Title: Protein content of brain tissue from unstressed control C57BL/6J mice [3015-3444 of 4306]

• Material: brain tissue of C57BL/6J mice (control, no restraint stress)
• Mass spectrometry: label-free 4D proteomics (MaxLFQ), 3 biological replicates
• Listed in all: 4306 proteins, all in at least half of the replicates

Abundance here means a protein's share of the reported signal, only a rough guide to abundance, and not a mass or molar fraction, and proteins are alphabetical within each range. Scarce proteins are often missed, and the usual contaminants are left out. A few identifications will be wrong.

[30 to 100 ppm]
gene	name
Aacs	Acetoacetyl-CoA synthetase
Aamdc	Mth938 domain-containing protein
Aatk	Serine/threonine-protein kinase LMTK1
Abcb10	ATP-binding cassette sub-family B member 10, mitochondrial
Abhd11	sn-1-specific diacylglycerol lipase ABHD11
Ace	Angiotensin-converting enzyme
Acot13	Acyl-coenzyme A thioesterase 13
Acot8	Acyl-coenzyme A thioesterase 8
Acp6	Lysophosphatidic acid phosphatase type 6
Acsl4	Long-chain-fatty-acid--CoA ligase 4
Acsl5	Long-chain-fatty-acid--CoA ligase 5
Adam11	Disintegrin and metalloproteinase domain-containing protein 11
Adgrb1	Adhesion G protein-coupled receptor B1
Adgrb2	Adhesion G protein-coupled receptor B2
Adissp	Adipose-secreted signaling protein
Ado	2-aminoethanethiol dioxygenase
Adprh	ADP-ribosylhydrolase ARH1
Aifm3	Apoptosis-inducing factor 3
Alpl	Alkaline phosphatase, tissue-nonspecific isozyme
Amigo1	Amphoterin-induced protein 1
Amt	Aminomethyltransferase, mitochondrial
Ankh	Mineralization regulator ANKH
Ankrd28	Serine/threonine-protein phosphatase 6 regulatory ankyrin repeat subunit A
Ankrd46	Ankyrin repeat domain-containing protein 46
Ano3	Anoctamin-3
Anpep	Aminopeptidase N
Ap3b1	AP-3 complex subunit beta-1
Apbb1	Amyloid beta precursor protein binding family B member 1
Apc	Adenomatous polyposis coli protein
Aqp4	Aquaporin-4
Arhgap12	Rho GTPase-activating protein 12
Arhgap5	Rho GTPase-activating protein 5
Arhgef12	Rho guanine nucleotide exchange factor 12
Arhgef18	Rho guanine nucleotide exchange factor 18
Armc1	Armadillo repeat-containing protein 1
Arpc5	Actin-related protein 2/3 complex subunit 5
As3mt	Arsenite methyltransferase
Ascc3	Activating signal cointegrator 1 complex subunit 3
Atg4b	Cysteine protease ATG4B
Atg5	Autophagy protein 5
Atl2	Atlastin-2
Atp6ap1	V-type proton ATPase subunit S1
Avl9	Late secretory pathway protein AVL9 homolog
Bace1	Beta-secretase 1
Bcam	Basal cell adhesion molecule
Bcap29	B-cell receptor-associated protein 29
Bid	BH3-interacting domain death agonist
Bola1	BolA-like protein 1
Brinp2	BMP/retinoic acid-inducible neural-specific protein 2
Btbd8	BTB/POZ domain-containing protein 8
Cacnb2	Voltage-dependent L-type calcium channel subunit beta-2
Calu	Calumenin
Camk2g	Calcium/calmodulin-dependent protein kinase type II subunit gamma
Castor2	Cytosolic arginine sensor for mTORC1 subunit 2
Cav1	Caveolin-1
Cbarp	Voltage-dependent calcium channel beta subunit-associated regulatory protein
Cbs	Cystathionine beta-synthase
Ccar1	Cell division cycle and apoptosis regulator protein 1
Ccdc177	Coiled-coil domain-containing protein 177
Ccsap	Centriole, cilia and spindle-associated protein
Cdc37l1	Hsp90 co-chaperone Cdc37-like 1
Cdh10	Cadherin-10
Cdh11	Cadherin-11
Cdh13	Cadherin-13
Cdk16	Cyclin-dependent kinase 16
Celsr2	Cadherin EGF LAG seven-pass G-type receptor 2
Cetn2	Centrin-2
Cfdp1	Craniofacial development protein 1
Chmp5	Charged multivesicular body protein 5
Chmp6	Charged multivesicular body protein 6
Clcc1	Chloride channel CLIC-like protein 1
Clec16a	Protein CLEC16A
Clic6	Chloride intracellular channel protein 6
Cntnap4	Contactin-associated protein-like 4
Cog5	Conserved oligomeric Golgi complex subunit 5
Commd9	COMM domain-containing protein 9
Coq8a	Atypical kinase COQ8A, mitochondrial
Cox7a1	Cytochrome c oxidase subunit 7A1, mitochondrial
Cpeb3	Cytoplasmic polyadenylation element-binding protein 3
Cpsf7	Cleavage and polyadenylation specificity factor subunit 7
Cracd	Capping protein-inhibiting regulator of actin dynamics
Creld1	Protein disulfide isomerase Creld1
Cryzl1	Quinone oxidoreductase-like protein 1
Csmd1	CUB and sushi domain-containing protein 1
Cspg4	Chondroitin sulfate proteoglycan 4
Ctdp1	RNA polymerase II subunit A C-terminal domain phosphatase
Ctnna1	Catenin alpha-1
Cul9	Cullin-9
Cyld	Ubiquitin carboxyl-terminal hydrolase CYLD
Cyth2	Cytohesin-2
Daam1	Disheveled-associated activator of morphogenesis 1
Dab2ip	Disabled homolog 2-interacting protein
Ddah2	Putative hydrolase DDAH2
Dgkz	Diacylglycerol kinase zeta
Dhrs7b	Dehydrogenase/reductase SDR family member 7B
Diras1	GTP-binding protein Di-Ras1
Dnaja4	DnaJ homolog subfamily A member 4
Dnajb5	DnaJ homolog subfamily B member 5
Dnajc16	DnaJ homolog subfamily C member 16
Dnajc2	DnaJ homolog subfamily C member 2
Dnajc3	DnaJ homolog subfamily C member 3
Doc2a	Double C2-like domain-containing protein alpha
Dpm1	Dolichol-phosphate mannosyltransferase subunit 1
Dpy19l1	Protein C-mannosyl-transferase DPY19L1
Dsp	Desmoplakin
Dtd2	D-aminoacyl-tRNA deacylase 2
Dtymk	Thymidylate kinase
Dus3l	tRNA-dihydrouridine(47) synthase [NAD(P)(+)]-like
Dync1i2	Cytoplasmic dynein 1 intermediate chain 2
Dyrk1a	Dual specificity tyrosine-phosphorylation-regulated kinase 1A
Ech1	Delta(3,5)-Delta(2,4)-dienoyl-CoA isomerase, mitochondrial
Edc3	Enhancer of mRNA-decapping protein 3
Edc4	Enhancer of mRNA-decapping protein 4
Eef1d	Elongation factor 1-delta
Eef1e1	Eukaryotic translation elongation factor 1 epsilon-1
Ehd4	EH domain-containing protein 4
Eif3k	Eukaryotic translation initiation factor 3 subunit K
Elp1	Elongator complex protein 1
Elp3	Elongator complex protein 3
Emc2	ER membrane protein complex subunit 2
Ep300/Crebbp	Histone acetyltransferase p300
Epb41	Protein 4.1
Ephb2	Ephrin type-B receptor 2
Ephb3	Ephrin type-B receptor 3
Erbin	Erbin
Erc1	ELKS/Rab6-interacting/CAST family member 1
Ero1a	ERO1-like protein alpha
Fam110b	Protein FAM110B
Fam131b	Protein FAM131B
Fam185a	Protein FAM185A
Fam91a1	Protein FAM91A1
Fbxo22	F-box only protein 22
Fbxo38	F-box only protein 38
Fbxo7	F-box only protein 7
Fgd4	FYVE, RhoGEF and PH domain-containing protein 4
Fgfr1op2	FGFR1 oncogene partner 2 homolog
Fkbp15	FK506-binding protein 15
Flii	Protein flightless-1 homolog
Flywch1	FLYWCH-type zinc finger-containing protein 1
Fsd1l	FSD1-like protein
Fundc1	FUN14 domain-containing protein 1
Gapvd1	GTPase-activating protein and VPS9 domain-containing protein 1
Gba1	Lysosomal acid glucosylceramidase
Gcc2	GRIP and coiled-coil domain-containing protein 2
Gclc	Glutamate--cysteine ligase catalytic subunit
Gclm	Glutamate--cysteine ligase regulatory subunit
Gdap2	Ganglioside-induced differentiation-associated protein 2
Gfer	FAD-linked sulfhydryl oxidase ALR
Gfus	GDP-L-fucose synthase
Gigyf2	GRB10-interacting GYF protein 2
Gldc	Glycine dehydrogenase (decarboxylating), mitochondrial
Glrx2	Glutaredoxin-2, mitochondrial
Gpr158	Metabotropic glycine receptor
Gpsm1	G-protein-signaling modulator 1
Gtf2f2	General transcription factor IIF subunit 2
H2-Q10	H-2 class I histocompatibility antigen, Q10 alpha chain
Hbs1l	HBS1-like protein
Hcn1	Potassium/sodium hyperpolarization-activated cyclic nucleotide-gated channel 1
Hdgfl2	Hepatoma-derived growth factor-related protein 2
Hecw1	E3 ubiquitin-protein ligase HECW1
Hint2	Adenosine 5'-monophosphoramidase HINT2
Hmgcs1	Hydroxymethylglutaryl-CoA synthase, cytoplasmic
Homer3	Homer protein homolog 3
Hp	Haptoglobin
Hsd11b1	11-beta-hydroxysteroid dehydrogenase 1
Hsd17b12	Very-long-chain 3-oxoacyl-CoA reductase
Hsd17b8	(3R)-3-hydroxyacyl-CoA dehydrogenase
Iah1	Isoamyl acetate-hydrolyzing esterase 1 homolog
Ift81	Intraflagellar transport protein 81 homolog
Ilvbl	2-hydroxyacyl-CoA lyase 2
Inf2	Inverted formin-2
Inpp5a	Inositol polyphosphate-5-phosphatase A
Inpp5b	Type II inositol 1,4,5-trisphosphate 5-phosphatase
Inpp5f	Phosphatidylinositide phosphatase SAC2
Insr	Insulin receptor
Ipo4	Importin-4
Iqsec3	IQ motif and SEC7 domain-containing protein 3
Isoc2a	Isochorismatase domain-containing protein 2A
Ist1	IST1 homolog
Itgb2	Integrin beta-2
Jak1	Tyrosine-protein kinase JAK1
Jakmip1	Janus kinase and microtubule-interacting protein 1
Jakmip3	Janus kinase and microtubule-interacting protein 3
Jup	Junction plakoglobin
Kcnip2	A-type potassium channel modulatory protein KCNIP2
Kcnn3	Small conductance calcium-activated potassium channel protein 3
Kcnq3	Potassium voltage-gated channel subfamily KQT member 3
Kif5a	Kinesin heavy chain isoform 5A
Kndc1	Kinase non-catalytic C-lobe domain-containing protein 1
Ksr2	Kinase suppressor of Ras 2
Lama4	Laminin subunit alpha-4
Larp1	La-related protein 1
Larp6	La-related protein 6
Limch1	LIM and calponin homology domains-containing protein 1
Lmtk2	Serine/threonine-protein kinase LMTK2
Lpar1	Lysophosphatidic acid receptor 1
Lrba	Lipopolysaccharide-responsive and beige-like anchor protein
Lrfn1	Leucine-rich repeat and fibronectin type III domain-containing protein 1
Lrrc4c	Leucine-rich repeat-containing protein 4C
Lrrtm2	Leucine-rich repeat transmembrane neuronal protein 2
Lsm4	U6 snRNA-associated Sm-like protein LSm4
Ltn1	E3 ubiquitin-protein ligase listerin
Lypla1	Acyl-protein thioesterase 1
Lzts3	Leucine zipper putative tumor suppressor 3
Magi1	Membrane-associated guanylate kinase, WW and PDZ domain-containing protein 1
Maip1	m-AAA protease-interacting protein 1, mitochondrial
Map4k5	Mitogen-activated protein kinase kinase kinase kinase 5
Map7d2	MAP7 domain-containing protein 2
Map9	Microtubule-associated protein 9
Marcks	Myristoylated alanine-rich C-kinase substrate
Mavs	Mitochondrial antiviral-signaling protein
Mboat7	Membrane-bound acylglycerophosphatidylinositol O-acyltransferase MBOAT7
Mcur1	Mitochondrial calcium uniporter regulator 1
Med28	Mediator of RNA polymerase II transcription subunit 28
Mettl26	Methyltransferase-like 26
Mgrn1	E3 ubiquitin-protein ligase MGRN1
Mia3	Transport and Golgi organization protein 1 homolog
Mief1	Mitochondrial dynamics protein MID51
Mms19	MMS19 nucleotide excision repair protein homolog
Mpdz	Multiple PDZ domain protein
Mprip	Myosin phosphatase Rho-interacting protein
Mrpl16	Large ribosomal subunit protein uL16m
Mrpl19	Large ribosomal subunit protein bL19m
Mrpl23	Large ribosomal subunit protein uL23m
Mrpl27	Large ribosomal subunit protein bL27m
Mrpl46	Large ribosomal subunit protein mL46
Mrps30	Large ribosomal subunit protein mL65
Mrrf	Ribosome-recycling factor, mitochondrial
Mta1	Metastasis-associated protein MTA1
Mta2	Metastasis-associated protein MTA2
Mta3	Metastasis-associated protein MTA3
Mtif2	Translation initiation factor IF-2, mitochondrial
Mtmr3	Phosphatidylinositol-3,5-bisphosphate 3-phosphatase MTMR3
Mtmr7	Phosphatidylinositol-3-phosphate phosphatase MTMR7
Mvb12b	Multivesicular body subunit 12B
Mycbp2	E3 ubiquitin-protein ligase MYCBP2
Napepld	N-acyl-phosphatidylethanolamine-hydrolyzing phospholipase D
Nars2	Asparaginyl-tRNA synthetase
Nf2	Merlin
Nit2	Omega-amidase NIT2
Nkiras2	NF-kappa-B inhibitor-interacting Ras-like protein 2
Nol3	Nucleolar protein 3
Nop56	Nucleolar protein 56
Nos1ap	Carboxyl-terminal PDZ ligand of neuronal nitric oxide synthase protein
Nrbp1	Nuclear receptor-binding protein
Nrip3	Nuclear receptor-interacting protein 3
Nt5c3a	Cytosolic 5'-nucleotidase 3A
Nt5e	5'-nucleotidase
Nucb2	Nucleobindin-2
Nudt18	8-oxo-dGDP phosphatase NUDT18
Numa1	Nuclear mitotic apparatus protein 1
Nup188	Nucleoporin NUP188
Nup214	Nuclear pore complex protein Nup214
Nup98	Nuclear pore complex protein Nup98-Nup96
Ogfrl1	Opioid growth factor receptor-like protein 1
Osbpl6	Oxysterol-binding protein-related protein 6
Osbpl9	Oxysterol-binding protein-related protein 9
Otulin	Ubiquitin thioesterase otulin
Oxsm	3-oxoacyl-[acyl-carrier-protein] synthase, mitochondrial
Pacsin3	Protein kinase C and casein kinase II substrate protein 3
Paip1	Polyadenylate-binding protein-interacting protein 1
Pak3	Serine/threonine-protein kinase PAK 3
Pank4	4'-phosphopantetheine phosphatase
Paox	Peroxisomal N(1)-acetyl-spermine/spermidine oxidase
Pbrm1	Protein polybromo-1
Pcbd1	Pterin-4-alpha-carbinolamine dehydratase
Pcbd2	Pterin-4-alpha-carbinolamine dehydratase 2
Pde10a	cAMP and cAMP-inhibited cGMP 3',5'-cyclic phosphodiesterase 10A
Pde12	2',5'-phosphodiesterase 12
Pde4d	3',5'-cyclic-AMP phosphodiesterase 4D
Pf4	Platelet factor 4
Pgap1	GPI inositol-deacylase
Phkb	Phosphorylase b kinase regulatory subunit beta
Pld2	Phospholipase D2
Plxna2	Plexin-A2
Ppip5k1	Inositol hexakisphosphate and diphosphoinositol-pentakisphosphate kinase 1
Ppm1b	Protein phosphatase 1B
Ppwd1	Peptidylprolyl isomerase domain and WD repeat-containing protein 1
Prex2	Phosphatidylinositol 3,4,5-trisphosphate-dependent Rac exchanger 2 protein
Prkag2	5'-AMP-activated protein kinase subunit gamma-2
Prkar1b	cAMP-dependent protein kinase type I-beta regulatory subunit
Prkra	Interferon-inducible double-stranded RNA-dependent protein kinase activator A
Prmt7	Protein arginine N-methyltransferase 7
Prodh	Proline dehydrogenase 1, mitochondrial
Prr7	Proline-rich protein 7
Psmb3	Proteasome subunit beta type-3
Psme2	Proteasome activator complex subunit 2
Psmg1	Proteasome assembly chaperone 1
Ptcd3	Small ribosomal subunit protein mS39
Ptgfrn	Prostaglandin F2 receptor negative regulator
Ptk7	Inactive tyrosine-protein kinase 7
Ptpn3	Tyrosine-protein phosphatase non-receptor type 3
Rab11fip5	Rab11 family-interacting protein 5
Rab31	Ras-related protein Rab-31
Rab39b	Ras-related protein Rab-39B
Rad21	Double-strand-break repair protein rad21 homolog
Ralb	Ras-related protein Ral-B
Ranbp6	Ran-binding protein 6
Raver1	Ribonucleoprotein PTB-binding 1
Rb1cc1	RB1-inducible coiled-coil protein 1
Rbm12	RNA-binding protein 12
Rbm25	RNA-binding protein 25
Rbsn	Rabenosyn-5
Reep2	Receptor expression-enhancing protein 2
Rfk	Riboflavin kinase
Rgs12	Regulator of G-protein signaling 12
Rhot2	Mitochondrial Rho GTPase 2
Rictor	Rapamycin-insensitive companion of mTOR
Rilpl1	RILP-like protein 1
Rnf141	RING finger protein 141
Rnmt	mRNA cap guanine-N(7) methyltransferase
Rnps1	RNA-binding protein with serine-rich domain 1
Rpl19	Large ribosomal subunit protein eL19
Rpl23	Large ribosomal subunit protein uL14
Rps23	Small ribosomal subunit protein uS12
Rps5	Small ribosomal subunit protein uS7
Rps6	Small ribosomal subunit protein eS6
Rrbp1	Ribosome-binding protein 1
Rufy1	RUN and FYVE domain-containing protein 1
Rundc3a	RUN domain-containing protein 3A
Rusf1	RUS family member 1
Ruvbl2	RuvB-like 2
S100a16	Protein S100-A16
Sardh	Sarcosine dehydrogenase, mitochondrial
Sart1	U4/U6.U5 tri-snRNP-associated protein 1
Scamp3	Secretory carrier-associated membrane protein 3
Scfd1	Sec1 family domain-containing protein 1
Sdk2	Protein sidekick-2
Sec62	Translocation protein SEC62
Sec63	Translocation protein SEC63 homolog
Sema4d	Semaphorin-4D
Sema4f	Semaphorin-4F
Serinc1	Serine incorporator 1
Serpina3n	Serine protease inhibitor A3N
Setd3	Actin-histidine N-methyltransferase
Sf3a1	Splicing factor 3A subunit 1
Sf3a2	Splicing factor 3A subunit 2
Sgsm1	Small G protein signaling modulator 1
Sipa1l3	Signal-induced proliferation-associated 1-like protein 3
Slc25a13	Electrogenic aspartate/glutamate antiporter SLC25A13, mitochondrial
Slc25a35	Solute carrier family 25 member 35
Slc27a4	Long-chain fatty acid transport protein 4
Slc4a3	Anion exchange protein 3
Slitrk3	SLIT and NTRK-like protein 3
Slitrk5	SLIT and NTRK-like protein 5
Smc3	Structural maintenance of chromosomes protein 3
Smim8	Small integral membrane protein 8
Snrnp40	U5 small nuclear ribonucleoprotein 40 kDa protein
Snx5	Sorting nexin-5
Sorcs3	VPS10 domain-containing receptor SorCS3
Spats2l	SPATS2-like protein
Sphkap	A-kinase anchor protein SPHKAP
Srgap1	SLIT-ROBO Rho GTPase-activating protein 1
Srp9	Signal recognition particle 9 kDa protein
Srpk2	SRSF protein kinase 2
Stk4	Serine/threonine-protein kinase 4
Stradb	STE20-related kinase adapter protein beta
Strn4	Striatin-4
Stx16	Syntaxin-16
Stxbp3	Syntaxin-binding protein 3
Sugp2	SURP and G-patch domain-containing protein 2
Tbc1d15	TBC1 domain family member 15
Tbc1d5	TBC1 domain family member 5
Tbcel	Tubulin-specific chaperone cofactor E-like protein
Tbck	TBC domain-containing protein kinase-like protein
Tbl2	Transducin beta-like protein 2
Tcerg1	Transcription elongation regulator 1
Tcf25	Ribosome quality control complex subunit TCF25
Tdrkh	Tudor and KH domain-containing protein
Tenm1	Teneurin-1
Tfip11	Tuftelin-interacting protein 11
Tgm2	Protein-glutamine gamma-glutamyltransferase 2
Them6	Protein THEM6
Thnsl2	Threonine synthase-like 2
Thoc2	THO complex subunit 2
Tiam1	Rho guanine nucleotide exchange factor TIAM1
Tigar	Fructose-2,6-bisphosphatase TIGAR
Timm8b	Mitochondrial import inner membrane translocase subunit Tim8 B
Tiprl	TIP41-like protein
Tjp2	Tight junction protein 2
Tle1/Tle4	Transducin-like enhancer protein 1
Tmcc2	Transmembrane and coiled-coil domains protein 2
Tmem87a	Transmembrane protein 87A
Tmem9b	Transmembrane protein 9B
Tmx2	Thioredoxin-related transmembrane protein 2
Tnfrsf21	Tumor necrosis factor receptor superfamily member 21
Tomm40	Mitochondrial import receptor subunit TOM40 homolog
Top1	DNA topoisomerase 1
Tpd52l1	Tumor protein D53
Tpm4	Tropomyosin alpha-4 chain
Trappc13	Trafficking protein particle complex subunit 13
Tsc1	Hamartin
Tsfm	Elongation factor Ts, mitochondrial
Tsg101	Tumor susceptibility gene 101 protein
Ttbk1	Tau-tubulin kinase 1
Ttpal	Alpha-tocopherol transfer protein-like
Tubg1/Tubg2	Tubulin gamma-1 chain
Tulp3	Tubby-related protein 3
Uap1	UDP-N-acetylhexosamine pyrophosphorylase
Uba6	Ubiquitin-like modifier-activating enzyme 6
Ube2h	Ubiquitin-conjugating enzyme E2 H
Ube2j1	Ubiquitin-conjugating enzyme E2 J1
Ube3b	Ubiquitin-protein ligase E3B
Ube4a	Ubiquitin conjugation factor E4 A
Ublcp1	Ubiquitin-like domain-containing CTD phosphatase 1
Ubp1	Upstream-binding protein 1
Uckl1	Uridine-cytidine kinase-like 1
Ugt8	2-hydroxyacylsphingosine 1-beta-galactosyltransferase
Unc80	Protein unc-80 homolog
Urod	Uroporphyrinogen decarboxylase
Usp24	Ubiquitin carboxyl-terminal hydrolase 24
Vamp8	Vesicle-associated membrane protein 8
Vasp	Vasodilator-stimulated phosphoprotein
Vps33a	Vacuolar protein sorting-associated protein 33A
Vps35l	VPS35 endosomal protein-sorting factor-like
Vps36	Vacuolar protein-sorting-associated protein 36
Wdr12	Ribosome biogenesis protein WDR12
Wdr45	WD repeat domain phosphoinositide-interacting protein 4
Wdr77	Methylosome protein WDR77
Wnk1	Serine/threonine-protein kinase WNK1
Wrnip1	ATPase WRNIP1
Ybx1	Y-box-binding protein 1
Ylpm1	YLP motif-containing protein 1
Yod1	Ubiquitin thioesterase OTU1
Ypel5	Protein yippee-like 5
Zc3h14	Zinc finger CCCH domain-containing protein 14
Zdhhc5	Palmitoyltransferase ZDHHC5
Zfr	Zinc finger RNA-binding protein
Zmpste24	CAAX prenyl protease 1 homolog
Znfx1	NFX1-type zinc finger-containing protein 1